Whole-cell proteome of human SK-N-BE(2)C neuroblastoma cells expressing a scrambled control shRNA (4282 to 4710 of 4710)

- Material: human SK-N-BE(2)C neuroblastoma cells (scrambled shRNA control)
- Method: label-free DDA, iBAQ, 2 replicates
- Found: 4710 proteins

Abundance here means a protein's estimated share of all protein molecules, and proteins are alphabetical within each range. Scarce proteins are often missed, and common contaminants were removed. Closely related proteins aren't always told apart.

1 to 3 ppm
ABCC4 (ATP-binding cassette sub-family C member 4); ACTBL2 (Beta-actin-like protein 2); AFF4 (AF4/FMR2 family member 4); AGAP2 (Arf-GAP with GTPase, ANK repeat and PH domain-containing protein 2); AGPAT4 (1-acyl-sn-glycerol-3-phosphate acyltransferase delta); ALDH1L1 (Cytosolic 10-formyltetrahydrofolate dehydrogenase); ASAP1 (Arf-GAP with SH3 domain, ANK repeat and PH domain-containing protein 1); ASL (Argininosuccinate lyase); ATAD2B (ATPase family AAA domain-containing protein 2B); ATP6V0A2 (V-type proton ATPase 116 kDa subunit a 2); BARGIN (Bargin); CAAP1 (Caspase activity and apoptosis inhibitor 1); CHD7 (Chromodomain-helicase-DNA-binding protein 7).
CHUK (Inhibitor of nuclear factor kappa-B kinase subunit alpha); CLIP2 (CAP-Gly domain-containing linker protein 2); COA1 (Cytochrome c oxidase assembly factor 1 homolog); CRELD1 (Protein disulfide isomerase CRELD1); CUTC (Copper homeostasis protein cutC homolog); CXXC1 (CXXC-type zinc finger protein 1); DAGLB (Diacylglycerol lipase-beta); DCAF1 (DDB1- and CUL4-associated factor 1); DMAP1 (DNA methyltransferase 1-associated protein 1); EEF1AKMT2 (EEF1A lysine methyltransferase 2); ELMO2 (Engulfment and cell motility protein 2); ESS2 (Splicing factor ESS-2 homolog); EXOC6 (Exocyst complex component 6).
EYA3 (Protein phosphatase EYA3); FAM120C (Constitutive coactivator of PPAR-gamma-like protein 2); FBXL15 (F-box/LRR-repeat protein 15); GAB2 (GRB2-associated-binding protein 2); GCAT (2-amino-3-ketobutyrate coenzyme A ligase, mitochondrial); INPPL1 (Phosphatidylinositol 3,4,5-trisphosphate 5-phosphatase 2); INTS2 (Integrator complex subunit 2); ITSN2 (Intersectin-2); KIF13B (Kinesin-like protein KIF13B); KIF15 (Kinesin-like protein KIF15); LUZP1 (Leucine zipper protein 1); MCC (Colorectal mutant cancer protein); MCM3AP (Germinal-center associated nuclear protein).
MEX3D (RNA-binding protein MEX3D); MTCL2 (Microtubule cross-linking factor 2); MTFR1L (Mitochondrial fission regulator 1-like); MTR (Methionine synthase); NFKB1 (Nuclear factor NF-kappa-B p105 subunit); OARD1 (ADP-ribose glycohydrolase OARD1); PCBP4 (Poly(rC)-binding protein 4); PDIA2 (Protein disulfide-isomerase A2); PGS1 (CDP-diacylglycerol--glycerol-3-phosphate 3-phosphatidyltransferase, mitochondrial); PHF3 (PHD finger protein 3); PHKA1 (Phosphorylase b kinase regulatory subunit alpha, skeletal muscle isoform); PLCB3 (1-phosphatidylinositol 4,5-bisphosphate phosphodiesterase beta-3); PLEC (Plectin).
POLR3E (DNA-directed RNA polymerase III subunit RPC5); POP4 (Ribonuclease P protein subunit p29); PPP1R13B (Apoptosis-stimulating of p53 protein 1); RAB36 (Ras-related protein Rab-36); RAI1 (Retinoic acid-induced protein 1); RANBP10 (Ran-binding protein 10); RBM20 (RNA-binding protein 20); RDH13 (Retinol dehydrogenase 13); RGPD3/RGPD4 (RanBP2-like and GRIP domain-containing protein 3); RIPOR1 (Rho family-interacting cell polarization regulator 1); RMND1 (Required for meiotic nuclear division protein 1 homolog); ROBO1 (Roundabout homolog 1); SETD1A (Histone-lysine N-methyltransferase SETD1A).
SLC19A1 (Reduced folate transporter); SMG1 (Serine/threonine-protein kinase SMG1); SNX18 (Sorting nexin-18); SORCS1 (VPS10 domain-containing receptor SorCS1); SPART (Spartin); STK38L (Serine/threonine-protein kinase 38-like); STXBP3 (Syntaxin-binding protein 3); TARBP1 (tRNA (guanosine(18)-2'-O)-methyltransferase TARBP1); TATDN3 (Deoxyribonuclease TATDN3); TNIK (TRAF2 and NCK-interacting protein kinase); TRIT1 (tRNA dimethylallyltransferase); TRMU (Mitochondrial tRNA-specific 2-thiouridylase 1); TYSND1 (Peroxisomal leader peptide-processing protease).
VPS39 (Vam6/Vps39-like protein); WDR44 (WD repeat-containing protein 44); WDR91 (WD repeat-containing protein 91); ZMIZ1/ZMIZ2 (Zinc finger MIZ domain-containing protein 1).

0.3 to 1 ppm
ABCC5 (ATP-binding cassette sub-family C member 5); ABL2 (Tyrosine-protein kinase ABL2); ACAD10 (Acyl-CoA dehydrogenase family member 10); ACAP3 (Arf-GAP with coiled-coil, ANK repeat and PH domain-containing protein 3); ADAM15 (Disintegrin and metalloproteinase domain-containing protein 15); AGO1 (Protein argonaute-1); AGTPBP1 (Cytosolic carboxypeptidase 1); AHDC1 (Transcription factor Gibbin); AKAP13 (A-kinase anchor protein 13); AKAP9 (A-kinase anchor protein 9); ANKS1A (Ankyrin repeat and SAM domain-containing protein 1A); APBA2 (Amyloid-beta A4 precursor protein-binding family A member 2); ARFGEF2 (Brefeldin A-inhibited guanine nucleotide-exchange protein 2); ARHGAP12 (Rho GTPase-activating protein 12); ARHGAP35 (Rho GTPase-activating protein 35); ARHGAP5 (Rho GTPase-activating protein 5); ARID4B (AT-rich interactive domain-containing protein 4B); ARNT (Aryl hydrocarbon receptor nuclear translocator); ASPM (Abnormal spindle-like microcephaly-associated protein); ATN1 (Atrophin-1); ATP13A3 (Polyamine-transporting ATPase 13A3); ATP2B4 (Plasma membrane calcium-transporting ATPase 4); ATP8A1 (Phospholipid-transporting ATPase IA); ATR (Serine/threonine-protein kinase ATR); ATRN (Attractin); BCR (Breakpoint cluster region protein); BRI3BP (BRI3-binding protein); CAMSAP1 (Calmodulin-regulated spectrin-associated protein 1); CATSPER1 (Cation channel sperm-associated protein 1); CBX4 (E3 SUMO-protein ligase CBX4).
CC2D1A (Coiled-coil and C2 domain-containing protein 1A); CCDC88A (Girdin); CCDC91 (Coiled-coil domain-containing protein 91); CCNB2 (G2/mitotic-specific cyclin-B2); CCP110 (Centriolar coiled-coil protein of 110 kDa); CDC20 (Cell division cycle protein 20 homolog); CDK13 (Cyclin-dependent kinase 13); CDK17 (Cyclin-dependent kinase 17); CDON (Cell adhesion molecule-related/down-regulated by oncogenes); CELSR2 (Cadherin EGF LAG seven-pass G-type receptor 2); CGN (Cingulin); CHD1L (Chromodomain-helicase-DNA-binding protein 1-like); CHD2 (Chromodomain-helicase-DNA-binding protein 2); CHD3 (Chromodomain-helicase-DNA-binding protein 3); CHD8 (Chromodomain-helicase-DNA-binding protein 8); CKAP2L (Cytoskeleton-associated protein 2-like); COG1 (Conserved oligomeric Golgi complex subunit 1); COG3 (Conserved oligomeric Golgi complex subunit 3); COG5 (Conserved oligomeric Golgi complex subunit 5); CRTC2 (CREB-regulated transcription coactivator 2); CRYBG3 (Very large A-kinase anchor protein); CTDP1 (RNA polymerase II subunit A C-terminal domain phosphatase); DEPTOR (DEP domain-containing mTOR-interacting protein); DROSHA (Ribonuclease 3); DST (Dystonin); EFHD2 (EF-hand domain-containing protein D2); EML1 (Echinoderm microtubule-associated protein-like 1); EP400 (E1A-binding protein p400); EPHB2 (Ephrin type-B receptor 2); ERBIN (Erbin).
ERCC3 (General transcription and DNA repair factor IIH helicase/translocase subunit XPB); ERCC6L (DNA excision repair protein ERCC-6-like); ESRRG (Estrogen-related receptor gamma); ESYT2 (Extended synaptotagmin-2); ETNK1 (Ethanolamine kinase 1); FAAP100 (Fanconi anemia core complex-associated protein 100); FAM76B (Protein FAM76B); FARP2 (FERM, ARHGEF and pleckstrin domain-containing protein 2); FASTKD1 (FAST kinase domain-containing protein 1, mitochondrial); FBXL16 (F-box/LRR-repeat protein 16); FBXL18 (F-box/LRR-repeat protein 18); FCHO2 (F-BAR domain only protein 2); FGD4 (FYVE, RhoGEF and PH domain-containing protein 4); FHOD1 (FH1/FH2 domain-containing protein 1); FNBP1L (Formin-binding protein 1-like); FOCAD (Focadhesin); FOXO3 (Forkhead box protein O3); FRAS1 (Extracellular matrix organizing protein FRAS1); GCC2 (GRIP and coiled-coil domain-containing protein 2); GCFC2 (Intron Large complex component GCFC2); GGA3 (ADP-ribosylation factor-binding protein GGA3); GLTP (Glycolipid transfer protein); GOLGA4 (Golgin subfamily A member 4); GOLGB1 (Golgin subfamily B member 1); GPBP1L1 (Vasculin-like protein 1); GPR155 (Lysosomal cholesterol signaling protein); GRAMD1A (Protein Aster-A); GTPBP2 (GTP-binding protein 2); HAUS4 (HAUS augmin-like complex subunit 4); HDAC4 (Histone deacetylase 4).
HEATR5B (HEAT repeat-containing protein 5B); HEATR6 (HEAT repeat-containing protein 6); HECTD3 (E3 ubiquitin-protein ligase HECTD3); HELZ (Probable helicase with zinc finger domain); HPS6 (BLOC-2 complex member HPS6); IBA57 (Iron-sulfur cluster assembly factor IBA57, mitochondrial); IGF1R (Insulin-like growth factor 1 receptor); INPP5F (Phosphatidylinositide phosphatase SAC2); IPO13 (Importin-13); ITPR1 (Inositol 1,4,5-trisphosphate-gated calcium channel ITPR1); KCMF1 (E3 ubiquitin-protein ligase KCMF1); KCTD3 (BTB/POZ domain-containing protein KCTD3); KIAA1549 (UPF0606 protein KIAA1549); KIF26B (Kinesin-like protein KIF26B); KMT2A (Histone-lysine N-methyltransferase 2A); KNL1 (Outer kinetochore KNL1 complex subunit KNL1); KRIT1 (Krev interaction trapped protein 1); LAGE3 (EKC/KEOPS complex subunit LAGE3); LCP1 (Plastin-2); LRCH3 (DISP complex protein LRCH3); LRP1 (Prolow-density lipoprotein receptor-related protein 1); LRRC41 (Leucine-rich repeat-containing protein 41); LRRC8A (Volume-regulated anion channel subunit LRRC8A); LRRC8C (Volume-regulated anion channel subunit LRRC8C); MAGI1 (Membrane-associated guanylate kinase, WW and PDZ domain-containing protein 1); MAGI3 (Membrane-associated guanylate kinase, WW and PDZ domain-containing protein 3); MAP2K3 (Dual specificity mitogen-activated protein kinase kinase 3); MAP7D3 (MAP7 domain-containing protein 3); MAPK8IP3 (C-Jun-amino-terminal kinase-interacting protein 3); MAU2 (MAU2 chromatid cohesion factor homolog).
MED1 (Mediator of RNA polymerase II transcription subunit 1); MED12 (Mediator of RNA polymerase II transcription subunit 12); MED13 (Mediator of RNA polymerase II transcription subunit 13); MED16 (Mediator of RNA polymerase II transcription subunit 16); MICAL3 ([F-actin]-monooxygenase MICAL3); MIDEAS (Mitotic deacetylase-associated SANT domain protein); MKLN1 (Muskelin); MPDZ (Multiple PDZ domain protein); MRTFA (Myocardin-related transcription factor A); MTFR1 (Mitochondrial fission regulator 1); MTIF2 (Translation initiation factor IF-2, mitochondrial); MTNAP1 (Mitochondrial nucleoid-associated protein 1); MYCBP2 (E3 ubiquitin-protein ligase MYCBP2); MYO19 (Unconventional myosin-XIX); NAA35 (N-alpha-acetyltransferase 35, NatC auxiliary subunit); NAV1 (Neuron navigator 1); NCOR2 (Nuclear receptor corepressor 2); NDC80 (Kinetochore protein NDC80 homolog); NDE1 (Nuclear distribution protein nudE homolog 1); NHERF2 (Na(+)/H(+) exchange regulatory cofactor NHE-RF2); NINL (Ninein-like protein); NOL8 (Nucleolar protein 8); NUB1 (NEDD8 ultimate buster 1); NUMBL (Numb-like protein); NUSAP1 (Nucleolar and spindle-associated protein 1); OGDHL (2-oxoglutarate dehydrogenase-like, mitochondrial); OTUD4 (OTU domain-containing protein 4); OTUD7B (OTU domain-containing protein 7B); PAN2 (PAN2-PAN3 deadenylation complex catalytic subunit PAN2); PARN (Poly(A)-specific ribonuclease PARN).
PARS2 (Probable proline--tRNA ligase, mitochondrial); PAXBP1 (PAX3- and PAX7-binding protein 1); PBXIP1 (Pre-B-cell leukemia transcription factor-interacting protein 1); PCCA (Propionyl-CoA carboxylase alpha chain, mitochondrial); PCCB (Propionyl-CoA carboxylase beta chain, mitochondrial); PCF11 (Pre-mRNA cleavage complex 2 protein Pcf11); PDCD2L (Programmed cell death protein 2-like); PHC1 (Polyhomeotic-like protein 1); PHLDB1 (Pleckstrin homology-like domain family B member 1); PI4KA/PI4KAP2 (Phosphatidylinositol 4-kinase alpha); PIK3C3 (Phosphatidylinositol 3-kinase catalytic subunit type 3); PIKFYVE (1-phosphatidylinositol 3-phosphate 5-kinase); PLEKHA1 (Pleckstrin homology domain-containing family A member 1); PLEKHA5 (Pleckstrin homology domain-containing family A member 5); PLXNA1 (Plexin-A1); PML (Protein PML); POLR3B (DNA-directed RNA polymerase III subunit RPC2); PPFIA3 (Liprin-alpha-3); PRKAG1 (5'-AMP-activated protein kinase subunit gamma-1); PRKCE (Protein kinase C epsilon type); PRKD3 (Serine/threonine-protein kinase D3); PRMT7 (Protein arginine N-methyltransferase 7); PRPF39 (Pre-mRNA-processing factor 39); PSME4 (Proteasome activator complex subunit 4); PTPN23 (Tyrosine-protein phosphatase non-receptor type 23); PTPN9 (Tyrosine-protein phosphatase non-receptor type 9); PWWP2A (PWWP domain-containing protein 2A); RABEP2 (Rab GTPase-binding effector protein 2); RALBP1 (RalA-binding protein 1); RALGAPB (Ral GTPase-activating protein subunit beta).
RASA1 (Ras GTPase-activating protein 1); RELN (Reelin); RFTN1 (Raftlin); RFX5 (DNA-binding protein RFX5); RIC8A (Chaperone Ric-8A); RIMS2 (Regulating synaptic membrane exocytosis protein 2); ROCK1 (Rho-associated protein kinase 1); RXRA/RXRG (Retinoic acid receptor RXR-alpha); SBF1 (Myotubularin-related protein 5); SESN2 (Sestrin-2); SH3BP5L (SH3 domain-binding protein 5-like); SH3PXD2A (SH3 and PX domain-containing protein 2A); SHPK (Sedoheptulokinase); SIN3B (Paired amphipathic helix protein Sin3b); SLC4A2 (Anion exchange protein 2); SMG7 (Nonsense-mediated mRNA decay factor SMG7); SORL1 (Sortilin-related receptor); SPAG5 (Sperm-associated antigen 5); SPEN (Msx2-interacting protein); SRBD1 (S1 RNA-binding domain-containing protein 1); SRGAP1 (SLIT-ROBO Rho GTPase-activating protein 1); SRGAP2/SRGAP2B/SRGAP2C (SLIT-ROBO Rho GTPase-activating protein 2); STAG1 (Cohesin subunit SA-1); STK10 (Serine/threonine-protein kinase 10); STK11IP (Serine/threonine-protein kinase 11-interacting protein); STX4 (Syntaxin-4); STXBP4 (Syntaxin-binding protein 4); SULF2 (Extracellular sulfatase Sulf-2); SWAP70 (Switch-associated protein 70); TACC2 (Transforming acidic coiled-coil-containing protein 2).
TAF5 (Transcription initiation factor TFIID subunit 5); TAF8 (Transcription initiation factor TFIID subunit 8); TANC2 (Protein TANC2); TASOR (Protein TASOR); TDP1 (Tyrosyl-DNA phosphodiesterase 1); TENM4 (Teneurin-4); TENT4B (Terminal nucleotidyltransferase 4B); TGM2 (Protein-glutamine gamma-glutamyltransferase 2); THAP12 (52 kDa repressor of the inhibitor of the protein kinase); THSD7A (Thrombospondin type-1 domain-containing protein 7A); TKFC (Triokinase/FMN cyclase); TNRC6B (Trinucleotide repeat-containing gene 6B protein); TOP3B (DNA topoisomerase 3-beta-1); TP53BP2 (Apoptosis-stimulating of p53 protein 2); TRAFD1 (TRAF-type zinc finger domain-containing protein 1); TRAPPC8 (Trafficking protein particle complex subunit 8); TREX1 (Three-prime repair exonuclease 1); TRIP11 (Thyroid receptor-interacting protein 11); TSC2 (Tuberin); TTC21B (Tetratricopeptide repeat protein 21B); TTC28 (Tetratricopeptide repeat protein 28); TTC8 (Tetratricopeptide repeat protein 8); TTF2 (Transcription termination factor 2); TTI2 (TELO2-interacting protein 2); UBN2 (Ubinuclein-2); UBR1 (E3 ubiquitin-protein ligase UBR1); USP24 (Ubiquitin carboxyl-terminal hydrolase 24); USP30 (Ubiquitin carboxyl-terminal hydrolase 30); USP32 (Ubiquitin carboxyl-terminal hydrolase 32); VEZF1 (Vascular endothelial zinc finger 1).
VPS13C (Intermembrane lipid transfer protein VPS13C); VPS37A (Vacuolar protein sorting-associated protein 37A); VPS41 (Vacuolar protein sorting-associated protein 41 homolog); VTI1A (Vesicle transport through interaction with t-SNAREs homolog 1A); VWA8 (von Willebrand factor A domain-containing protein 8); XKR7 (XK-related protein 7); ZCCHC7 (Zinc finger CCHC domain-containing protein 7); ZEB1 (Zinc finger E-box-binding homeobox 1); ZFYVE26 (Zinc finger FYVE domain-containing protein 26); ZNF143 (Zinc finger protein 143); ZNF195 (Zinc finger protein 195); ZNF217 (Zinc finger protein 217); ZNF384/ZNF362 (Zinc finger protein 384); ZNF516 (Zinc finger protein 516); ZNF609 (Zinc finger protein 609); ZNF687 (Zinc finger protein 687); ZYG11B (Protein zyg-11 homolog B).

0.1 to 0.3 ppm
ADCY9 (Adenylate cyclase type 9); ANKRD28 (Serine/threonine-protein phosphatase 6 regulatory ankyrin repeat subunit A); ANKRD44 (Serine/threonine-protein phosphatase 6 regulatory ankyrin repeat subunit B); ANKRD52 (Serine/threonine-protein phosphatase 6 regulatory ankyrin repeat subunit C); ARHGEF18 (Rho guanine nucleotide exchange factor 18); ATG16L1 (Autophagy-related protein 16-1); BCAS3 (BCAS3 microtubule associated cell migration factor); C2CD2L (Phospholipid transfer protein C2CD2L); CIC (Protein capicua homolog); CLIP1 (CAP-Gly domain-containing linker protein 1); CRAT (Carnitine O-acetyltransferase).
CREBBP (CREB-binding protein); DCAKD (Dephospho-CoA kinase domain-containing protein); DENND4C (DENN domain-containing protein 4C); EHBP1 (EH domain-binding protein 1); FNDC1 (Fibronectin type III domain-containing protein 1); GPAM (Glycerol-3-phosphate acyltransferase 1, mitochondrial); HOXC6 (Homeobox protein Hox-C6); IFT140 (Intraflagellar transport protein 140 homolog); KANSL1 (KAT8 regulatory NSL complex subunit 1); KANSL3 (KAT8 regulatory NSL complex subunit 3); KCNH2 (Voltage-gated inwardly rectifying potassium channel KCNH2).
KIF14 (Kinesin-like protein KIF14); KIF1B (Kinesin-like protein KIF1B); KMT2D (Histone-lysine N-methyltransferase 2D); KNSTRN (Small kinetochore-associated protein); KSR1 (Kinase suppressor of Ras 1); LRRC8D (Volume-regulated anion channel subunit LRRC8D); MAP4K3 (Mitogen-activated protein kinase kinase kinase kinase 3); MAP6 (Microtubule-associated protein 6); MCUR1 (Mitochondrial calcium uniporter regulator 1); MTG2 (Mitochondrial ribosome-associated GTPase 2); MYO5A (Unconventional myosin-Va).
MYT1 (Myelin transcription factor 1); NADK2 (NAD kinase 2, mitochondrial); NBEA (Neurobeachin); NEK1 (Serine/threonine-protein kinase Nek1); NFRKB (Nuclear factor related to kappa-B-binding protein); PALS1 (Protein PALS1); PDZD8 (PDZ domain-containing protein 8); PKP4 (Plakophilin-4); PLIN4 (Perilipin-4); POLG (DNA polymerase subunit gamma-1); PRDM2 (PR domain zinc finger protein 2).
PRUNE2 (Protein prune homolog 2); RLF (Zinc finger protein Rlf); SACS (Sacsin); SMAD2/SMAD3 (Mothers against decapentaplegic homolog 2); SMG8 (Nonsense-mediated mRNA decay factor SMG8); STARD9 (StAR-related lipid transfer protein 9); STC2 (Stanniocalcin-2); SYNM (Synemin); TBC1D2B (TBC1 domain family member 2B); TJP1 (Tight junction protein 1); TNRC6C (Trinucleotide repeat-containing gene 6C protein).
TOP3A (DNA topoisomerase 3-alpha); TTC13 (Tetratricopeptide repeat protein 13); TWNK (Twinkle mtDNA helicase); USP34 (Ubiquitin carboxyl-terminal hydrolase 34); VPS50 (Syndetin); WDCP (WD repeat and coiled-coil-containing protein); ZC3H7A (Zinc finger CCCH domain-containing protein 7A); ZFC3H1 (Zinc finger C3H1 domain-containing protein); ZFHX4 (Zinc finger homeobox protein 4); ZNF106 (Zinc finger protein 106); ZNF318 (Zinc finger protein 318).
ZNF451 (E3 SUMO-protein ligase ZNF451); ZNF462 (Zinc finger protein 462); ZZEF1 (Zinc finger ZZ-type and EF-hand domain-containing protein 1).

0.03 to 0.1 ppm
ARHGEF2 (Rho guanine nucleotide exchange factor 2); BLTP3B (Bridge-like lipid transfer protein family member 3B); CABIN1 (Calcineurin-binding protein cabin-1); CLCN6 (H(+)/Cl(-) exchange transporter 6); CWC22 (Pre-mRNA-splicing factor CWC22 homolog); ELF2 (ETS-related transcription factor Elf-2); FRYL (Protein furry homolog-like); HERC2 (E3 ubiquitin-protein ligase HERC2); KIF20B (Kinesin-like protein KIF20B); MEGF8 (Multiple epidermal growth factor-like domains protein 8); PLXND1 (Plexin-D1); QSER1 (Glutamine and serine-rich protein 1); RNF213 (E3 ubiquitin-protein ligase RNF213); SASS6 (Spindle assembly abnormal protein 6 homolog); SEMA4C (Semaphorin-4C); ST7 (Suppressor of tumorigenicity 7 protein).
TNRC6A (Trinucleotide repeat-containing gene 6A protein); UBR2 (E3 ubiquitin-protein ligase UBR2); VPS13A (Intermembrane lipid transfer protein VPS13A); ZNF532 (Zinc finger protein 532).

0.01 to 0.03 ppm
RICTOR (Rapamycin-insensitive companion of mTOR).